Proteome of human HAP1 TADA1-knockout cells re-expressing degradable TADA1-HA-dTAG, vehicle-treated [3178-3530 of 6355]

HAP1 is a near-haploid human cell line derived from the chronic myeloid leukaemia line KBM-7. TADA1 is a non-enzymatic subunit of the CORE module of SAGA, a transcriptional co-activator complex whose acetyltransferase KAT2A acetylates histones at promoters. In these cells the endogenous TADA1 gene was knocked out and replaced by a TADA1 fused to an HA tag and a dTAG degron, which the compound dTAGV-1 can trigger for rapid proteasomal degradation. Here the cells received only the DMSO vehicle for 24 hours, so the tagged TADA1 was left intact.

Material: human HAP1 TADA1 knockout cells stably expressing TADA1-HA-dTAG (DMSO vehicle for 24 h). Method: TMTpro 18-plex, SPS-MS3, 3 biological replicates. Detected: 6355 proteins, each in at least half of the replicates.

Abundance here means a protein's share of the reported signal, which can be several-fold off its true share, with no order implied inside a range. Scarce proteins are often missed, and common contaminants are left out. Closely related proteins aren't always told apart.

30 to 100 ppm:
symbol	accession	description
ABCB10	Q9NRK6	ATP-binding cassette sub-family B member 10, mitochondrial
ABHD14B	Q96IU4	Putative protein-lysine deacylase ABHD14B
ABI2	Q9NYB9	Abl interactor 2
ABR	Q12979	Active breakpoint cluster region-related protein
ACSS2	Q9NR19	Acetyl-coenzyme A synthetase, cytoplasmic
ADGRE5	P48960	Adhesion G protein-coupled receptor E5
ADPRS	Q9NX46	ADP-ribosylhydrolase ARH3
AFF4	Q9UHB7	AF4/FMR2 family member 4
AIDA	Q96BJ3	Axin interactor, dorsalization-associated protein
ALAS1	P13196	5-aminolevulinate synthase, non-specific, mitochondrial
ANAPC4	Q9UJX5	Anaphase-promoting complex subunit 4
ANKLE2	Q86XL3	Ankyrin repeat and LEM domain-containing protein 2
ANKMY2	Q8IV38	Ankyrin repeat and MYND domain-containing protein 2
ANKS1A	Q92625	Ankyrin repeat and SAM domain-containing protein 1A
APAF1	O14727	Apoptotic protease-activating factor 1
APP	P05067	Amyloid-beta precursor protein
ARGLU1	Q9NWB6	Arginine and glutamate-rich protein 1
ARID3A	Q99856	AT-rich interactive domain-containing protein 3A
ARL6IP4	Q66PJ3	ADP-ribosylation factor-like protein 6-interacting protein 4
ARL8B	Q9NVJ2	ADP-ribosylation factor-like protein 8B
ARMCX3	Q9UH62	Armadillo repeat-containing X-linked protein 3
ATAD5	Q96QE3	ATPase family AAA domain-containing protein 5
ATP1B1	P05026	Sodium/potassium-transporting ATPase subunit beta-1
ATP2B1	P20020	Plasma membrane calcium-transporting ATPase 1
ATP5ME	P56385	ATP synthase F(0) complex subunit e, mitochondrial
ATP5MF	P56134	ATP synthase F(0) complex subunit f, mitochondrial
ATP6AP1	Q15904	V-type proton ATPase subunit S1
ATP6AP2	O75787	Renin receptor
ATRX	P46100	Transcriptional regulator ATRX
B2M	P61769	Beta-2-microglobulin
B4GAT1	O43505	Beta-1,4-glucuronyltransferase 1
BBX	Q8WY36	HMG box transcription factor BBX
BCAT2	O15382	Branched-chain-amino-acid aminotransferase, mitochondrial
BICD1	Q96G01	Protein bicaudal D homolog 1
BNIP1	Q12981	Vesicle transport protein SEC20
BPHL	Q86WA6	Serine hydrolase BPHL
BRAP	Q7Z569	BRCA1-associated protein
BRD1	O95696	Bromodomain-containing protein 1
BRD7	Q9NPI1	Bromodomain-containing protein 7
BRD8	Q9H0E9	Bromodomain-containing protein 8
C2orf49	Q9BVC5	Ashwin
C8orf33	Q9H7E9	UPF0488 protein C8orf33
CACTIN	Q8WUQ7	Splicing factor Cactin
CAMK2D	Q13557	Calcium/calmodulin-dependent protein kinase type II subunit delta
CARS2	Q9HA77	Probable cysteine--tRNA ligase, mitochondrial
CASK	O14936	Peripheral plasma membrane protein CASK
CBX8	Q9HC52	Chromobox protein homolog 8
CCDC43	Q96MW1	Coiled-coil domain-containing protein 43
CCDC50	Q8IVM0	Coiled-coil domain-containing protein 50
CCNH	P51946	Cyclin-H
CCNL2	Q96S94	Cyclin-L2
CD276	Q5ZPR3	CD276 antigen
CDC25C	P30307	M-phase inducer phosphatase 3
CDC42EP1	Q00587	Cdc42 effector protein 1
CDYL	Q9Y232	Chromodomain Y-like protein
CENPB	P07199	Major centromere autoantigen B
CERT1	Q9Y5P4	Ceramide transfer protein
CETN3	O15182	Centrin-3
CFAP36	Q96G28	Cilia- and flagella-associated protein 36
CHD2	O14647	Chromodomain-helicase-DNA-binding protein 2
CHMP7	Q8WUX9	Charged multivesicular body protein 7
CHRAC1	Q9NRG0	Chromatin accessibility complex protein 1
CLCC1	Q96S66	Chloride channel CLIC-like protein 1
CLTB	P09497	Clathrin light chain B
CNOT11	Q9UKZ1	CCR4-NOT transcription complex subunit 11
COG7	P83436	Conserved oligomeric Golgi complex subunit 7
COL6A1	P12109	Collagen alpha-1(VI) chain
COPZ1	P61923	Coatomer subunit zeta-1
CREBBP	Q92793	CREB-binding protein
CRYZL1	O95825	Quinone oxidoreductase-like protein 1
CTNNAL1	Q9UBT7	Alpha-catulin
CUEDC2	Q9H467	CUE domain-containing protein 2
CYFIP2	Q96F07	Cytoplasmic FMR1-interacting protein 2
DBR1	Q9UK59	Lariat debranching enzyme
DDB2	Q92466	DNA damage-binding protein 2
DHODH	Q02127	Dihydroorotate dehydrogenase (quinone), mitochondrial
DNAAF10	Q96MX6	Dynein axonemal assembly factor 10
DNAJB6	O75190	DnaJ homolog subfamily B member 6
DNAJC21	Q5F1R6	DnaJ homolog subfamily C member 21
DNAJC3	Q13217	DnaJ homolog subfamily C member 3
DNTTIP1	Q9H147	Deoxynucleotidyltransferase terminal-interacting protein 1
DPCD	Q9BVM2	Protein DPCD
DPH6	Q7L8W6	Diphthine--ammonia ligase
DUSP12	Q9UNI6	Dual specificity protein phosphatase 12
DUSP3	P51452	Dual specificity protein phosphatase 3
DYNLT1	P63172	Dynein light chain Tctex-type 1
ECD	O95905	Protein ecdysoneless homolog
ECE1	P42892	Endothelin-converting enzyme 1
EEF2K	O00418	Eukaryotic elongation factor 2 kinase
EFHD2	Q96C19	EF-hand domain-containing protein D2
EGLN1	Q9GZT9	Egl nine homolog 1
EI24	O14681	Etoposide-induced protein 2.4 homolog
ELF2	Q15723	ETS-related transcription factor Elf-2
ELMO2	Q96JJ3	Engulfment and cell motility protein 2
EMC3	Q9P0I2	ER membrane protein complex subunit 3
EMC4	Q5J8M3	ER membrane protein complex subunit 4
EP300	Q09472	Histone acetyltransferase p300
ERCC4	Q92889	DNA repair endonuclease XPF
ERGIC1	Q969X5	Endoplasmic reticulum-Golgi intermediate compartment protein 1
FAM111B	Q6SJ93	Serine protease FAM111B
FASTKD1	Q53R41	FAST kinase domain-containing protein 1, mitochondrial
FBXL18	Q96ME1	F-box/LRR-repeat protein 18
FBXO7	Q9Y3I1	F-box only protein 7
FEZ2	Q9UHY8	Fasciculation and elongation protein zeta-2
GABARAP/GABARAPL1	O95166	Gamma-aminobutyric acid receptor-associated protein
GABPB1	Q06547	GA-binding protein subunit beta-1
GALE	Q14376	UDP-glucose 4-epimerase
GALK1	P51570	Galactokinase
GALNT7	Q86SF2	N-acetylgalactosaminyltransferase 7
GID8	Q9NWU2	Glucose-induced degradation protein 8 homolog
GINS1	Q14691	DNA replication complex GINS protein PSF1
GIPC1	O14908	PDZ domain-containing protein GIPC1
GLB1L2	Q8IW92	Beta-galactosidase-1-like protein 2
GNAI2	P04899	Guanine nucleotide-binding protein G(i) subunit alpha-2
GNB2	P62879	Guanine nucleotide-binding protein G(I)/G(S)/G(T) subunit beta-2
GNE	Q9Y223	Bifunctional UDP-N-acetylglucosamine 2-epimerase/N-acetylmannosamine kinase
GNG12	Q9UBI6	Guanine nucleotide-binding protein G(I)/G(S)/G(O) subunit gamma-12
GPALPP1	Q8IXQ4	GPALPP motifs-containing protein 1
GPATCH1	Q9BRR8	G patch domain-containing protein 1
GPN1	Q9HCN4	GPN-loop GTPase 1
GRAMD1C	Q8IYS0	Protein Aster-C
GRB10	Q13322	Growth factor receptor-bound protein 10
GRIPAP1	Q4V328	GRIP1-associated protein 1
GSE1	Q14687	Genetic suppressor element 1
GSK3A	P49840	Glycogen synthase kinase-3 alpha
GSK3B	P49841	Glycogen synthase kinase-3 beta
GTF2H2C/GTF2H2	Q6P1K8	General transcription factor IIH subunit 2-like protein
GTF2H3	Q13889	General transcription factor IIH subunit 3
GTSE1	Q9NYZ3	G2 and S phase-expressed protein 1
GUK1	Q16774	Guanylate kinase
HACL1	Q9UJ83	2-hydroxyacyl-CoA lyase 1
HAUS3	Q68CZ6	HAUS augmin-like complex subunit 3
HAX1	O00165	HCLS1-associated protein X-1
HMG20B	Q9P0W2	SWI/SNF-related matrix-associated actin-dependent regulator of chromatin subfamily E member 1-related
HMGN3	Q15651	High mobility group nucleosome-binding domain-containing protein 3
IAH1	Q2TAA2	Isoamyl acetate-hydrolyzing esterase 1 homolog
IFI30	P13284	Gamma-interferon-inducible lysosomal thiol reductase
INPP5B	P32019	Type II inositol 1,4,5-trisphosphate 5-phosphatase
INTS8	Q75QN2	Integrator complex subunit 8
IRF2BPL	Q9H1B7	Probable E3 ubiquitin-protein ligase IRF2BPL
ISG20L2	Q9H9L3	Interferon-stimulated 20 kDa exonuclease-like 2
IVNS1ABP	Q9Y6Y0	Influenza virus NS1A-binding protein
KAT7	O95251	Histone acetyltransferase KAT7
KCTD15	Q96SI1	BTB/POZ domain-containing protein KCTD15
KHDC4	Q7Z7F0	KH homology domain-containing protein 4
KLHDC4	Q8TBB5	Kelch domain-containing protein 4
KYAT3	Q6YP21	Kynurenine--oxoglutarate transaminase 3
LAMTOR2	Q9Y2Q5	Ragulator complex protein LAMTOR2
LEO1	Q8WVC0	RNA polymerase-associated protein LEO1
LGALSL	Q3ZCW2	Galectin-related protein
LONP2	Q86WA8	Lon protease homolog 2, peroxisomal
LRP1	Q07954	Prolow-density lipoprotein receptor-related protein 1
LRRC41	Q15345	Leucine-rich repeat-containing protein 41
LYN	P07948	Tyrosine-protein kinase Lyn
MAD2L2	Q9UI95	Mitotic spindle assembly checkpoint protein MAD2B
MAP2K6	P52564	Dual specificity mitogen-activated protein kinase kinase 6
MAPK3	P27361	Mitogen-activated protein kinase 3
MARCKSL1	P49006	MARCKS-related protein
MARK3	P27448	MAP/microtubule affinity-regulating kinase 3
MASTL	Q96GX5	Serine/threonine-protein kinase greatwall
MBOAT7	Q96N66	Membrane-bound acylglycerophosphatidylinositol O-acyltransferase MBOAT7
MCAM	P43121	Cell surface glycoprotein MUC18
MED16	Q9Y2X0	Mediator of RNA polymerase II transcription subunit 16
METTL2B/METTL2A	Q6P1Q9	tRNA N(3)-cytidine methyltransferase METTL2B
METTL5	Q9NRN9	rRNA N(6)-adenosine-methyltransferase METTL5
MGMT	P16455	Methylated-DNA--protein-cysteine methyltransferase
MICAL1	Q8TDZ2	[F-actin]-monooxygenase MICAL1
MICU1	Q9BPX6	Calcium uptake protein 1, mitochondrial
MICU2	Q8IYU8	Calcium uptake protein 2, mitochondrial
MIER1	Q8N108	Mesoderm induction early response protein 1
MMTAG2	Q9BU76	Multiple myeloma tumor-associated protein 2
MPST	P25325	3-mercaptopyruvate sulfurtransferase
MRPL3	P09001	Large ribosomal subunit protein uL3m
MRPL45	Q9BRJ2	Large ribosomal subunit protein mL45
MRPL9	Q9BYD2	Large ribosomal subunit protein bL9m
MRPS11	P82912	Small ribosomal subunit protein uS11m
MRPS18A	Q9NVS2	Large ribosomal subunit protein mL66
MSMO1	Q15800	Methylsterol monooxygenase 1
MVB12A	Q96EY5	Multivesicular body subunit 12A
NACC1	Q96RE7	Nucleus accumbens-associated protein 1
NCBP2	P52298	Nuclear cap-binding protein subunit 2
NCBP3	Q53F19	Nuclear cap-binding protein subunit 3
NDUFA13	Q9P0J0	NADH dehydrogenase [ubiquinone] 1 alpha subcomplex subunit 13
NECAP1	Q8NC96	Adaptin ear-binding coat-associated protein 1
NFKB1	P19838	Nuclear factor NF-kappa-B p105 subunit
NFU1	Q9UMS0	NFU1 iron-sulfur cluster scaffold homolog, mitochondrial
NFYB	P25208	Nuclear transcription factor Y subunit beta
NGDN	Q8NEJ9	Neuroguidin
NGLY1	Q96IV0	Peptide-N(4)-(N-acetyl-beta-glucosaminyl)asparagine amidase
NIPSNAP3A	Q9UFN0	Protein NipSnap homolog 3A
NOPCHAP1	Q8N5I9	NOP protein chaperone 1
NSL1	Q96IY1	Kinetochore-associated protein NSL1 homolog
NSMCE2	Q96MF7	E3 SUMO-protein ligase NSE2
NSMCE4A	Q9NXX6	Non-structural maintenance of chromosomes element 4 homolog A
NT5C2	P49902	Cytosolic purine 5'-nucleotidase
NT5DC3	Q86UY8	5'-nucleotidase domain-containing protein 3
NUDT12	Q9BQG2	NAD-capped RNA hydrolase NUDT12
NUDT15	Q9NV35	Nucleotide triphosphate diphosphatase NUDT15
OARD1	Q9Y530	ADP-ribose glycohydrolase OARD1
OCRL	Q01968	Inositol polyphosphate 5-phosphatase OCRL
OPLAH	O14841	5-oxoprolinase
ORC6	Q9Y5N6	Origin recognition complex subunit 6
OSGEP	Q9NPF4	tRNA N6-adenosine threonylcarbamoyltransferase
OSTF1	Q92882	Osteoclast-stimulating factor 1
OTUD6B	Q8N6M0	Deubiquitinase OTUD6B
OTUD7B/OTUD7A	Q6GQQ9	OTU domain-containing protein 7B
PAAF1	Q9BRP4	Proteasomal ATPase-associated factor 1
PACSIN3	Q9UKS6	Protein kinase C and casein kinase substrate in neurons protein 3
PAIP2	Q9BPZ3	Polyadenylate-binding protein-interacting protein 2
PALD1	Q9ULE6	Paladin
PARD3	Q8TEW0	Partitioning defective 3 homolog
PARG	Q86W56	Poly(ADP-ribose) glycohydrolase
PATZ1	Q9HBE1	POZ-, AT hook-, and zinc finger-containing protein 1
PAXX	Q9BUH6	Protein PAXX
PCYT1A	P49585	Choline-phosphate cytidylyltransferase A
PCYT2	Q99447	Ethanolamine-phosphate cytidylyltransferase
PFDN4	Q9NQP4	Prefoldin subunit 4
PGRMC2	O15173	Membrane-associated progesterone receptor component 2
PHF10	Q8WUB8	PHD finger protein 10
PHF14	O94880	PHD finger protein 14
PI4KA	P42356	Phosphatidylinositol 4-kinase alpha
PLOD2	O00469	Procollagen-lysine,2-oxoglutarate 5-dioxygenase 2
PLXNB2	O15031	Plexin-B2
POGLUT1	Q8NBL1	Protein O-glucosyltransferase 1
POLE4	Q9NR33	DNA polymerase epsilon subunit 4
POLR2L	P62875	DNA-directed RNA polymerases I, II, and III subunit RPABC5
POU2F1	P14859	POU domain, class 2, transcription factor 1
PPIL3	Q9H2H8	Peptidyl-prolyl cis-trans isomerase-like 3
PPM1B	O75688	Protein phosphatase 1B
PPP1CB	P62140	Serine/threonine-protein phosphatase PP1-beta catalytic subunit
PPP1R18	Q6NYC8	Phostensin
PPP6R2	O75170	Serine/threonine-protein phosphatase 6 regulatory subunit 2
PRODH	O43272	Proline dehydrogenase 1, mitochondrial
PTER	Q96BW5	N-acetyltaurine hydrolase
PTMS	P20962	Parathymosin
PTPN12	Q05209	Tyrosine-protein phosphatase non-receptor type 12
PXN	P49023	Paxillin
PYM1	Q9BRP8	Partner of Y14 and mago
RAB13	P51153	Ras-related protein Rab-13
RAB3A	P20336	Ras-related protein Rab-3A
RAB3B	P20337	Ras-related protein Rab-3B
RAB6A	P20340	Ras-related protein Rab-6A
RABGGTA	Q92696	Geranylgeranyl transferase type-2 subunit alpha
RAD51	Q06609	DNA repair protein RAD51 homolog 1
RAD51C	O43502	DNA repair protein RAD51 homolog 3
RB1CC1	Q8TDY2	RB1-inducible coiled-coil protein 1
RBBP9	O75884	Serine hydrolase RBBP9
RBM45	Q8IUH3	RNA-binding protein 45
RBM7	Q9Y580	RNA-binding protein 7
RBPJ	Q06330	Recombining binding protein suppressor of hairless
RECQL4	O94761	ATP-dependent DNA helicase Q4
RECQL5	O94762	ATP-dependent DNA helicase Q5
RELCH	Q9P260	RAB11-binding protein RELCH
RETSAT	Q6NUM9	All-trans-retinol 13,14-reductase
RFK	Q969G6	Riboflavin kinase
RGS10	O43665	Regulator of G-protein signaling 10
RHOT1	Q8IXI2	Mitochondrial Rho GTPase 1
RINT1	Q6NUQ1	RAD50-interacting protein 1
RNASEH2B	Q5TBB1	Ribonuclease H2 subunit B
RNASEH2C	Q8TDP1	Ribonuclease H2 subunit C
RNF114	Q9Y508	E3 ubiquitin-protein ligase RNF114
RNF169	Q8NCN4	E3 ubiquitin-protein ligase RNF169
RPE	Q96AT9	Ribulose-phosphate 3-epimerase
RPL36A	P83881	Large ribosomal subunit protein eL42
RPP25	Q9BUL9	Ribonuclease P protein subunit p25
RPP38	P78345	Ribonuclease P protein subunit p38
RREB1	Q92766	Ras-responsive element-binding protein 1
RTTN	Q86VV8	Rotatin
S100A10	P60903	Protein S100-A10
S100A13	Q99584	Protein S100-A13
SAMD1	Q6SPF0	Sterile alpha motif domain-containing protein 1
SASS6	Q6UVJ0	Spindle assembly abnormal protein 6 homolog
SCAMP2	O15127	Secretory carrier-associated membrane protein 2
SENP3	Q9H4L4	Sentrin-specific protease 3
SEPHS2	Q99611	Selenide, water dikinase 2
SEPTIN10	Q9P0V9	Septin-10
SEPTIN6	Q14141	Septin-6
SERF2	P84101	Small EDRK-rich factor 2
SGPL1	O95470	Sphingosine-1-phosphate lyase 1
SKA1	Q96BD8	SKA complex subunit 1
SLC19A1	P41440	Reduced folate transporter
SLC25A15	Q9Y619	Mitochondrial ornithine transporter 1
SLC25A17	O43808	Peroxisomal membrane protein PMP34
SLC25A22	Q9H936	Mitochondrial glutamate carrier 1
SLC25A4	P12235	ADP/ATP translocase 1
SLC35B2	Q8TB61	Adenosine 3'-phospho 5'-phosphosulfate transporter 1
SLC5A6	Q9Y289	Sodium-dependent multivitamin transporter
SMG6	Q86US8	Telomerase-binding protein EST1A
SMYD3	Q9H7B4	Histone-lysine N-methyltransferase SMYD3
SNF8	Q96H20	Vacuolar-sorting protein SNF8
SNTB2	Q13425	Beta-2-syntrophin
SNX9	Q9Y5X1	Sorting nexin-9
SPATS2L	Q9NUQ6	SPATS2-like protein
SPG7	Q9UQ90	Mitochondrial inner membrane m-AAA protease component paraplegin
SPTY2D1	Q68D10	Protein SPT2 homolog
SRP19	P09132	Signal recognition particle 19 kDa protein
SSR4	P51571	Translocon-associated protein subunit delta
STIM1	Q13586	Stromal interaction molecule 1
STK24	Q9Y6E0	Serine/threonine-protein kinase 24
STRN	O43815	Striatin
STRN3	Q13033	Striatin-3
STRN4	Q9NRL3	Striatin-4
STX12	Q86Y82	Syntaxin-12
STX18	Q9P2W9	Syntaxin-18
SURF1	Q15526	Surfeit locus protein 1
TACC2	O95359	Transforming acidic coiled-coil-containing protein 2
TAOK1	Q7L7X3	Serine/threonine-protein kinase TAO1
TBC1D23	Q9NUY8	TBC1 domain family member 23
TEX264	Q9Y6I9	Testis-expressed protein 264
THEM6	Q8WUY1	Protein THEM6
TIA1	P31483	Cytotoxic granule associated RNA binding protein TIA1
TIMM8A	O60220	Mitochondrial import inner membrane translocase subunit Tim8 A
TIMMDC1	Q9NPL8	Complex I assembly factor TIMMDC1, mitochondrial
TMED7	Q9Y3B3	Transmembrane emp24 domain-containing protein 7
TMEM126A	Q9H061	Transmembrane protein 126A
TMEM165	Q9HC07	Putative divalent cation/proton antiporter TMEM165
TMEM192	Q8IY95	Transmembrane protein 192
TMEM201	Q5SNT2	Transmembrane protein 201
TMEM87A	Q8NBN3	Transmembrane protein 87A
TMF1	P82094	TATA element modulatory factor
TOE1	Q96GM8	Target of EGR1 protein 1
TP53BP2	Q13625	Apoptosis-stimulating of p53 protein 2
TRAPPC12	Q8WVT3	Trafficking protein particle complex subunit 12
TRIM27	P14373	Zinc finger protein RFP
TRIM9	Q9C026	E3 ubiquitin-protein ligase TRIM9
TRMT2A	Q8IZ69	tRNA (uracil-5-)-methyltransferase homolog A
TRUB1	Q8WWH5	Pseudouridylate synthase TRUB1
TSR3	Q9UJK0	18S rRNA aminocarboxypropyltransferase
TTC19	Q6DKK2	Tetratricopeptide repeat protein 19, mitochondrial
TUBA1B/TUBA1A/TUBA8	P68363	Tubulin alpha-1B chain
TUT1	Q9H6E5	Speckle targeted PIP5K1A-regulated poly(A) polymerase
UBAC1	Q9BSL1	Ubiquitin-associated domain-containing protein 1
UBE2G1	P62253	Ubiquitin-conjugating enzyme E2 G1
UBR2	Q8IWV8	E3 ubiquitin-protein ligase UBR2
UBXN4	Q92575	UBX domain-containing protein 4
UBXN6	Q9BZV1	UBX domain-containing protein 6
UFM1	P61960	Ubiquitin-fold modifier 1
UFSP2	Q9NUQ7	Ufm1-specific protease 2
UNC13B	O14795	Protein unc-13 homolog B
USP19	O94966	Ubiquitin carboxyl-terminal hydrolase 19
USP4	Q13107	Ubiquitin carboxyl-terminal hydrolase 4
VAMP7	P51809	Vesicle-associated membrane protein 7
VPS36	Q86VN1	Vacuolar protein-sorting-associated protein 36
VPS50	Q96JG6	Syndetin
VPS52	Q8N1B4	Vacuolar protein sorting-associated protein 52 homolog
WASHC3	Q9Y3C0	WASH complex subunit 3
WDR26	Q9H7D7	WD repeat-containing protein 26
WDR73	Q6P4I2	Integrator complex assembly factor WDR73
WIPF2	Q8TF74	WAS/WASL-interacting protein family member 2
WIPF3	A6NGB9	WAS/WASL-interacting protein family member 3
YEATS4	O95619	YEATS domain-containing protein 4
ZC3H4	Q9UPT8	Zinc finger CCCH domain-containing protein 4
ZNF346	Q9UL40	Zinc finger protein 346